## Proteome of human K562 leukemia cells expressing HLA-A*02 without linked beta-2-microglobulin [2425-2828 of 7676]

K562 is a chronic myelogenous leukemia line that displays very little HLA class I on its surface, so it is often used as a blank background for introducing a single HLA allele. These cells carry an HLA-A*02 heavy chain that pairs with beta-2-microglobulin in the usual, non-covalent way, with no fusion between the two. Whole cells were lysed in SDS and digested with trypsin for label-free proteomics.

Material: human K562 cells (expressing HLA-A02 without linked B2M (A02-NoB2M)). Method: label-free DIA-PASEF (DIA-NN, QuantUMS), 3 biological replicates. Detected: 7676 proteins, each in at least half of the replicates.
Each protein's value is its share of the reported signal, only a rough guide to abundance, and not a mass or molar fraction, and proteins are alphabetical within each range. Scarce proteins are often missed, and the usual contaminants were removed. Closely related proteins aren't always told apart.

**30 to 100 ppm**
AAAS (Aladin)
ABL1 (Tyrosine-protein kinase ABL1)
ACAD9 (Complex I assembly factor ACAD9, mitochondrial)
ACSL1 (Long-chain-fatty-acid--CoA ligase 1)
ADISSP (Adipose-secreted signaling protein)
ADNP (Activity-dependent neuroprotector homeobox protein)
ADPRS (ADP-ribosylhydrolase ARH3)
AGTRAP (Type-1 angiotensin II receptor-associated protein)
AHCTF1 (Protein ELYS)
AHCYL1 (S-adenosylhomocysteine hydrolase-like protein 1)
AHDC1 (Transcription factor Gibbin)
AK4 (Adenylate kinase 4, mitochondrial)
AKR1B1 (Aldo-keto reductase family 1 member B1)
AKR1C3 (Aldo-keto reductase family 1 member C3)
AKT1S1 (Proline-rich AKT1 substrate 1)
ANKMY2 (Ankyrin repeat and MYND domain-containing protein 2)
ANKRD13A (Ankyrin repeat domain-containing protein 13A)
AP3M1 (AP-3 complex subunit mu-1)
AP3S1 (AP-3 complex subunit sigma-1)
AP5B1 (AP-5 complex subunit beta-1)
APMAP (Adipocyte plasma membrane-associated protein)
APOBEC3F (DNA dC->dU-editing enzyme APOBEC-3F)
APOOL (MICOS complex subunit MIC27)
ARFGAP1 (ADP-ribosylation factor GTPase-activating protein 1)
ARFGAP2 (ADP-ribosylation factor GTPase-activating protein 2)
ARID4B (AT-rich interactive domain-containing protein 4B)
ARL6IP5 (PRA1 family protein 3)
ARPC5 (Actin-related protein 2/3 complex subunit 5)
ASAH1 (Acid ceramidase)
ASF1B (Histone chaperone ASF1B)
ATG7 (Ubiquitin-like modifier-activating enzyme ATG7)
ATP6V1F (V-type proton ATPase subunit F)
BCAS2 (Pre-mRNA-splicing factor SPF27)
BNIP1 (Vesicle transport protein SEC20)
C19orf25 (UPF0449 protein C19orf25)
C8orf33 (UPF0488 protein C8orf33)
CASP10 (Caspase-10)
CAST (Calpastatin)
CBR1 (Carbonyl reductase [NADPH] 1)
CCDC43 (Coiled-coil domain-containing protein 43)
CCDC50 (Coiled-coil domain-containing protein 50)
CCDC6 (Coiled-coil domain-containing protein 6)
CCDC86 (Coiled-coil domain-containing protein 86)
CCNK (Cyclin-K)
CCNY (Cyclin-Y)
CDC27 (Cell division cycle protein 27 homolog)
CDK4 (Cyclin-dependent kinase 4)
CEP170 (Centrosomal protein of 170 kDa)
CEP55 (Centrosomal protein of 55 kDa)
CETN2 (Centrin-2)
CHMP3 (Charged multivesicular body protein 3)
CHMP6 (Charged multivesicular body protein 6)
CIAO1 (Probable cytosolic iron-sulfur protein assembly protein CIAO1)
CKMT1A (Creatine kinase U-type, mitochondrial)
CLEC11A (C-type lectin domain family 11 member A)
CMC2 (COX assembly mitochondrial protein 2 homolog)
CNOT3 (CCR4-NOT transcription complex subunit 3)
CNOT4 (CCR4-NOT transcription complex subunit 4)
CNOT9 (CCR4-NOT transcription complex subunit 9)
CNPY3 (Protein canopy homolog 3)
COG1 (Conserved oligomeric Golgi complex subunit 1)
COLGALT2 (Procollagen galactosyltransferase 2)
COMMD3 (COMM domain-containing protein 3)
COX6B1 (Cytochrome c oxidase subunit 6B1)
CPSF1 (Cleavage and polyadenylation specificity factor subunit 1)
CRLF3 (Cytokine receptor-like factor 3)
CRNKL1 (Crooked neck-like protein 1)
CSRP1 (Cysteine and glycine-rich protein 1)
CTSA (Lysosomal protective protein)
CTU1 (Cytoplasmic tRNA 2-thiolation protein 1)
CTU2 (Cytoplasmic tRNA 2-thiolation protein 2)
CUL4A (Cullin-4A)
CYB5R1 (NADH-cytochrome b5 reductase 1)
DCK (Deoxycytidine kinase)
DDX49 (Probable ATP-dependent RNA helicase DDX49)
DIMT1 (Dimethyladenosine transferase)
DNAJB6 (DnaJ homolog subfamily B member 6)
DNAJC19 (Mitochondrial import inner membrane translocase subunit TIM14)
DNAJC3 (DnaJ homolog subfamily C member 3)
DOCK11 (Dedicator of cytokinesis protein 11)
DOCK2 (Dedicator of cytokinesis protein 2)
DPF2 (Zinc finger protein ubi-d4)
DYNLT1 (Dynein light chain Tctex-type 1)
EI24 (Etoposide-induced protein 2.4 homolog)
ELP2 (Elongator complex protein 2)
ERGIC1 (Endoplasmic reticulum-Golgi intermediate compartment protein 1)
ETFDH (Electron transfer flavoprotein-ubiquinone oxidoreductase, mitochondrial)
EXOC3L2 (Exocyst complex component 3-like protein 2)
EXOC4 (Exocyst complex component 4)
EXOSC1 (Exosome complex component CSL4)
FAM20B (Glycosaminoglycan xylosylkinase)
FBXL12 (F-box/LRR-repeat protein 12)
FHOD1 (FH1/FH2 domain-containing protein 1)
FLYWCH2 (FLYWCH family member 2)
FRG1 (Protein FRG1)
FYTTD1 (UAP56-interacting factor)
GABARAP (Gamma-aminobutyric acid receptor-associated protein)
GALK2 (N-acetylgalactosamine kinase)
GALNT5 (Polypeptide N-acetylgalactosaminyltransferase 5)
GAMT (Guanidinoacetate N-methyltransferase)
GBF1 (Golgi-specific brefeldin A-resistance guanine nucleotide exchange factor 1)
GID8 (Glucose-induced degradation protein 8 homolog)
GINS3 (DNA replication complex GINS protein PSF3)
GLYR1 (Cytokine-like nuclear factor N-PAC)
GMDS (GDP-mannose 4,6 dehydratase)
GMFG (Glia maturation factor gamma)
GNAS (Guanine nucleotide-binding protein G(s) subunit alpha isoforms XLas)
GOLPH3 (Golgi phosphoprotein 3)
GON7 (EKC/KEOPS complex subunit GON7)
GOSR1 (Golgi SNAP receptor complex member 1)
GPAA1 (GPI-anchor transamidase component GPAA1)
GRK2 (Beta-adrenergic receptor kinase 1)
GRWD1 (Glutamate-rich WD repeat-containing protein 1)
GSE1 (Genetic suppressor element 1)
GTF2E1 (General transcription factor IIE subunit 1)
GTF2H2 (General transcription factor IIH subunit 2)
GTF3C5 (General transcription factor 3C polypeptide 5)
GTPBP2 (GTP-binding protein 2)
GUK1 (Guanylate kinase)
HAUS6 (HAUS augmin-like complex subunit 6)
HDHD2 (Haloacid dehalogenase-like hydrolase domain-containing protein 2)
HDHD5 (Haloacid dehalogenase-like hydrolase domain-containing 5)
HEATR3 (HEAT repeat-containing protein 3)
HGS (Hepatocyte growth factor-regulated tyrosine kinase substrate)
HIRA (Protein HIRA)
HMMR (Hyaluronan mediated motility receptor)
HPS5 (BLOC-2 complex member HPS5)
HRC (Sarcoplasmic reticulum histidine-rich calcium-binding protein)
ILK (Scaffold protein ILK)
IMP4 (U3 small nucleolar ribonucleoprotein protein IMP4)
INCENP (Inner centromere protein)
INTS3 (Integrator complex subunit 3)
IRF2BPL (Probable E3 ubiquitin-protein ligase IRF2BPL)
IWS1 (Protein IWS1 homolog)
JMJD6 (Bifunctional arginine demethylase and lysyl-hydroxylase JMJD6)
KDSR (3-ketodihydrosphingosine reductase)
KIDINS220 (Kinase D-interacting substrate of 220 kDa)
KIF4A (Chromosome-associated kinesin KIF4A)
KMT5C (Histone-lysine N-methyltransferase KMT5C)
KPNA3 (Importin subunit alpha-4)
LAPTM5 (Lysosomal-associated transmembrane protein 5)
LARP4 (La-related protein 4)
LARS2 (Leucine--tRNA ligase, mitochondrial)
LCP2 (Lymphocyte cytosolic protein 2)
LDAF1 (Lipid droplet assembly factor 1)
LLPH (Protein LLP homolog)
LPCAT1 (Lysophosphatidylcholine acyltransferase 1)
LRRC57 (Leucine-rich repeat-containing protein 57)
LRRFIP1 (Leucine-rich repeat flightless-interacting protein 1)
LRRFIP2 (Leucine-rich repeat flightless-interacting protein 2)
LUC7L (Putative RNA-binding protein Luc7-like 1)
LYPLA2 (Acyl-protein thioesterase 2)
MAN2C1 (Alpha-mannosidase 2C1)
MAP1A (Microtubule-associated protein 1A)
MAPK14 (Mitogen-activated protein kinase 14)
MAPKAPK2 (MAP kinase-activated protein kinase 2)
MAPRE3 (Microtubule-associated protein RP/EB family member 3)
MARCHF5 (E3 ubiquitin-protein ligase MARCHF5)
MEAK7 (MTOR-associated protein MEAK7)
METTL1 (tRNA (guanine-N(7)-)-methyltransferase)
MFGE8 (Lactadherin)
MINPP1 (Multiple inositol polyphosphate phosphatase 1)
MMGT1 (ER membrane protein complex subunit 5)
MMS19 (MMS19 nucleotide excision repair protein homolog)
MOB4 (MOB-like protein phocein)
MON2 (Protein MON2 homolog)
MORC3 (MORC family CW-type zinc finger protein 3)
MPC1 (Mitochondrial pyruvate carrier 1)
MPG (DNA-3-methyladenine glycosylase)
MPI (Mannose-6-phosphate isomerase)
MRI1 (Methylthioribose-1-phosphate isomerase)
MRPL13 (Large ribosomal subunit protein uL13m)
MRPL2 (Large ribosomal subunit protein uL2m)
MRPL23 (Large ribosomal subunit protein uL23m)
MRPL28 (Large ribosomal subunit protein bL28m)
MRPL3 (Large ribosomal subunit protein uL3m)
MRPL43 (Large ribosomal subunit protein mL43)
MRPL44 (Large ribosomal subunit protein mL44)
MRPL45 (Large ribosomal subunit protein mL45)
MRPL48 (Large ribosomal subunit protein mL48)
MRPL54 (Large ribosomal subunit protein mL54)
MRPS11 (Small ribosomal subunit protein uS11m)
MRPS14 (Small ribosomal subunit protein uS14m)
MRPS18A (Large ribosomal subunit protein mL66)
MRPS2 (Small ribosomal subunit protein uS2m)
MRPS25 (Small ribosomal subunit protein mS25)
MRPS26 (Small ribosomal subunit protein mS26)
MRPS33 (Small ribosomal subunit protein mS33)
MRPS5 (Small ribosomal subunit protein uS5m)
MTFR2 (Mitochondrial fission regulator 2)
MTOR (Serine/threonine-protein kinase mTOR)
MTR (Methionine synthase)
MYO18A (Unconventional myosin-XVIIIa)
MYO6 (Unconventional myosin-VI)
NARS2 (Asparaginyl-tRNA synthetase)
NAV1 (Neuron navigator 1)
NCDN (Neurochondrin)
NCOA5 (Nuclear receptor coactivator 5)
NDUFA10 (NADH dehydrogenase [ubiquinone] 1 alpha subcomplex subunit 10, mitochondrial)
NDUFA12 (NADH dehydrogenase [ubiquinone] 1 alpha subcomplex subunit 12)
NDUFB1 (NADH dehydrogenase [ubiquinone] 1 beta subcomplex subunit 1)
NELFA (Negative elongation factor A)
NEMP1 (Nuclear envelope integral membrane protein 1)
NFS1 (Cysteine desulfurase)
NIBAN2 (Protein Niban 2)
NIPSNAP1 (Protein NipSnap homolog 1)
NIPSNAP2 (Protein NipSnap homolog 2)
NLN (Neurolysin, mitochondrial)
NLRP2 (NACHT, LRR and PYD domains-containing protein 2)
NOL9 (Polynucleotide 5'-hydroxyl-kinase NOL9)
NOP14 (Nucleolar protein 14)
NSUN4 (5-cytosine rRNA methyltransferase NSUN4)
NT5C (5'(3')-deoxyribonucleotidase, cytosolic type)
NUB1 (NEDD8 ultimate buster 1)
NUCKS1 (Nuclear ubiquitous casein and cyclin-dependent kinase substrate 1)
NUP50 (Nuclear pore complex protein Nup50)
NUSAP1 (Nucleolar and spindle-associated protein 1)
OGA (Protein O-GlcNAcase)
ORC3 (Origin recognition complex subunit 3)
OXA1L (Mitochondrial inner membrane protein OXA1L)
PAPSS1 (Bifunctional 3'-phosphoadenosine 5'-phosphosulfate synthase 1)
PARS2 (Probable proline--tRNA ligase, mitochondrial)
PAXX (Protein PAXX)
PBDC1 (Protein PBDC1)
PBRM1 (Protein polybromo-1)
PC (Pyruvate carboxylase, mitochondrial)
PDXP (Chronophin)
PGP (Glycerol-3-phosphate phosphatase)
PHAX (Phosphorylated adapter RNA export protein)
PHF10 (PHD finger protein 10)
PHF5A (PHD finger-like domain-containing protein 5A)
PHF6 (PHD finger protein 6)
PHIP (PH-interacting protein)
PHPT1 (14 kDa phosphohistidine phosphatase)
PI4KA (Phosphatidylinositol 4-kinase alpha)
PIH1D1 (PIH1 domain-containing protein 1)
PITRM1 (Presequence protease, mitochondrial)
PLAA (Phospholipase A-2-activating protein)
PLCG1 (1-phosphatidylinositol 4,5-bisphosphate phosphodiesterase gamma-1)
PLD3 (5'-3' exonuclease PLD3)
PLK1 (Serine/threonine-protein kinase PLK1)
PLRG1 (Pleiotropic regulator 1)
POLR1A (DNA-directed RNA polymerase I subunit RPA1)
POLR1E (DNA-directed RNA polymerase I subunit RPA49)
POLR2C (DNA-directed RNA polymerase II subunit RPB3)
POLR2I (DNA-directed RNA polymerase II subunit RPB9)
POLR3F (DNA-directed RNA polymerase III subunit RPC6)
PPIE (Peptidyl-prolyl cis-trans isomerase E)
PPM1A (Protein phosphatase 1A)
PPM1E (Protein phosphatase 1E)
PPP1R12A (Protein phosphatase 1 regulatory subunit 12A)
PPP2CB (Serine/threonine-protein phosphatase 2A catalytic subunit beta isoform)
PPP2R5A (Serine/threonine-protein phosphatase 2A 56 kDa regulatory subunit alpha isoform)
PPWD1 (Peptidylprolyl isomerase domain and WD repeat-containing protein 1)
PRC1 (Protein regulator of cytokinesis 1)
PREB (Guanine nucleotide-exchange factor SEC12)
PRIM1 (DNA primase small subunit)
PRIM2 (DNA primase large subunit)
PRKAA1 (5'-AMP-activated protein kinase catalytic subunit alpha-1)
PRKCI (Protein kinase C iota type)
PRKCQ (Protein kinase C theta type)
PRMT3 (Protein arginine N-methyltransferase 3)
PSME3IP1 (PSME3-interacting protein)
PTDSS1 (Phosphatidylserine synthase 1)
PTK7 (Inactive tyrosine-protein kinase 7)
PTPN2 (Tyrosine-protein phosphatase non-receptor type 2)
PTPN7 (Tyrosine-protein phosphatase non-receptor type 7)
PTRH2 (Peptidyl-tRNA hydrolase 2, mitochondrial)
PTRHD1 (Putative peptidyl-tRNA hydrolase PTRHD1)
PUDP (Pseudouridine-5'-phosphatase)
PURB (Transcriptional regulator protein Pur-beta)
PXN (Paxillin)
PYGB (Glycogen phosphorylase, brain form)
PYM1 (Partner of Y14 and mago)
RAB31 (Ras-related protein Rab-31)
RAB32 (Ras-related protein Rab-32)
RAB4A (Ras-related protein Rab-4A)
RAB6B (Ras-related protein Rab-6B)
RALGAPB (Ral GTPase-activating protein subunit beta)
RAP1GDS1 (Rap1 GTPase-GDP dissociation stimulator 1)
RASGRP4 (RAS guanyl-releasing protein 4)
RBM15 (RNA-binding protein 15)
RBM27 (RNA-binding protein 27)
RBM42 (RNA-binding protein 42)
RCL1 (RNA 3'-terminal phosphate cyclase-like protein)
RCSD1 (CapZ-interacting protein)
RDH13 (Retinol dehydrogenase 13)
REEP6 (Receptor expression-enhancing protein 6)
REPIN1 (DNA-binding protein REPIN1)
RIC8A (Chaperone Ric-8A)
RING1 (E3 ubiquitin-protein ligase RING1)
RIPK1 (Receptor-interacting serine/threonine-protein kinase 1)
RMND1 (Required for meiotic nuclear division protein 1 homolog)
RNASEH2A (Ribonuclease H2 subunit A)
RPAP3 (RNA polymerase II-associated protein 3)
RRAGC (Ras-related GTP-binding protein C)
RRAS2 (Ras-related protein R-Ras2)
RRP15 (RRP15-like protein)
RSBN1 (Lysine-specific demethylase 9)
RSRC2 (Arginine/serine-rich coiled-coil protein 2)
RUFY1 (RUN and FYVE domain-containing protein 1)
SAAL1 (Protein SAAL1)
SCAF4 (SR-related and CTD-associated factor 4)
SCAMP4 (Secretory carrier-associated membrane protein 4)
SCARB1 (Scavenger receptor class B member 1)
SCO1 (Protein SCO1 homolog, mitochondrial)
SCRIB (Protein scribble homolog)
SDHC (Succinate dehydrogenase cytochrome b560 subunit, mitochondrial)
SEC24B (Protein transport protein Sec24B)
SEC62 (Translocation protein SEC62)
SENP3 (Sentrin-specific protease 3)
SETD2 (Histone-lysine N-methyltransferase SETD2)
SH3BGRL2 (SH3 domain-binding glutamic acid-rich-like protein 2)
SH3GLB2 (Endophilin-B2)
SHC1 (SHC-transforming protein 1)
SLC27A2 (Long-chain fatty acid transport protein 2)
SLC35F6 (Solute carrier family 35 member F6)
SLC38A5 (Sodium-coupled neutral amino acid transporter 5)
SLC39A7 (Zinc transporter SLC39A7)
SMAD3 (Mothers against decapentaplegic homolog 3)
SMG9 (Nonsense-mediated mRNA decay factor SMG9)
SMN1 (Survival motor neuron protein)
SNAPIN (SNARE-associated protein Snapin)
SNX6 (Sorting nexin-6)
SORT1 (Sortilin)
SPEN (Msx2-interacting protein)
SPTA1 (Spectrin alpha chain, erythrocytic 1)
SPTB (Spectrin beta chain, erythrocytic)
SQLE (Squalene monooxygenase)
SREK1 (Splicing regulatory glutamine/lysine-rich protein 1)
SRP19 (Signal recognition particle 19 kDa protein)
STAT2 (Signal transducer and activator of transcription 2)
STING1 (Stimulator of interferon genes protein)
STK24 (Serine/threonine-protein kinase 24)
STRN (Striatin)
STX4 (Syntaxin-4)
STX5 (Syntaxin-5)
SUCLA2 (Succinate--CoA ligase [ADP-forming] subunit beta, mitochondrial)
SUPT4H1 (Transcription elongation factor SPT4)
SYNGR2 (Synaptogyrin-2)
TAF7 (Transcription initiation factor TFIID subunit 7)
TBC1D15 (TBC1 domain family member 15)
TBCC (Tubulin-specific chaperone C)
TBCE (Tubulin-specific chaperone E)
TBL1XR1 (F-box-like/WD repeat-containing protein TBL1XR1)
TBPL1 (TATA box-binding protein-like 1)
THOC5 (THO complex subunit 5)
THYN1 (Thymocyte nuclear protein 1)
TIMM10 (Mitochondrial import inner membrane translocase subunit Tim10)
TIMM17B (Mitochondrial import inner membrane translocase subunit Tim17-B)
TIMM29 (Mitochondrial import inner membrane translocase subunit Tim29)
TM9SF3 (Transmembrane 9 superfamily member 3)
TMA16 (Translation machinery-associated protein 16)
TMEM192 (Transmembrane protein 192)
TMEM205 (Transmembrane protein 205)
TMEM263 (Transmembrane protein 263)
TMEM41A (Transmembrane protein 41A)
TOM1 (Target of Myb1 membrane trafficking protein)
TOMM20 (Mitochondrial import receptor subunit TOM20 homolog)
TP53BP1 (TP53-binding protein 1)
TRAF2 (TNF receptor-associated factor 2)
TSEN2 (tRNA-splicing endonuclease subunit Sen2)
TTC9C (Tetratricopeptide repeat protein 9C)
TTI1 (TELO2-interacting protein 1 homolog)
TUBG1 (Tubulin gamma-1 chain)
TXLNA (Alpha-taxilin)
TXNIP (Thioredoxin-interacting protein)
UBA3 (NEDD8-activating enzyme E1 catalytic subunit)
UBE2E1 (Ubiquitin-conjugating enzyme E2 E1)
UBE2G1 (Ubiquitin-conjugating enzyme E2 G1)
UBE3A (Ubiquitin-protein ligase E3A)
UBE3C (Ubiquitin-protein ligase E3C)
UBE4B (Ubiquitin conjugation factor E4 B)
UBLCP1 (Ubiquitin-like domain-containing CTD phosphatase 1)
UCK2 (Uridine-cytidine kinase 2)
UFC1 (Ubiquitin-fold modifier-conjugating enzyme 1)
UHRF1 (E3 ubiquitin-protein ligase UHRF1)
UMPS (Uridine 5'-monophosphate synthase)
USP47 (Ubiquitin carboxyl-terminal hydrolase 47)
UTP11 (Probable U3 small nucleolar RNA-associated protein 11)
VAC14 (Protein VAC14 homolog)
VAMP2 (Vesicle-associated membrane protein 2)
VIRMA (Protein virilizer homolog)
VPS16 (Vacuolar protein sorting-associated protein 16 homolog)
VPS25 (Vacuolar protein-sorting-associated protein 25)
VPS33B (Vacuolar protein sorting-associated protein 33B)
VPS37B (Vacuolar protein sorting-associated protein 37B)
VPS45 (Vacuolar protein sorting-associated protein 45)
VTI1A (Vesicle transport through interaction with t-SNAREs homolog 1A)
VWA8 (von Willebrand factor A domain-containing protein 8)
WARS2 (Tryptophan--tRNA ligase, mitochondrial)
WASF2 (Actin-binding protein WASF2)
WASHC4 (WASH complex subunit 4)
WASHC5 (WASH complex subunit 5)
WDR46 (WD repeat-containing protein 46)
WTAP (Pre-mRNA-splicing regulator WTAP)
XRN1 (5'-3' exoribonuclease 1)
YES1 (Tyrosine-protein kinase Yes)
YTHDF1 (YTH domain-containing family protein 1)
YY1 (Transcriptional repressor protein YY1)
ZC3H18 (Zinc finger CCCH domain-containing protein 18)
ZFC3H1 (Zinc finger C3H1 domain-containing protein)
ZNF512 (Zinc finger protein 512)
ZNF638 (Zinc finger protein 638)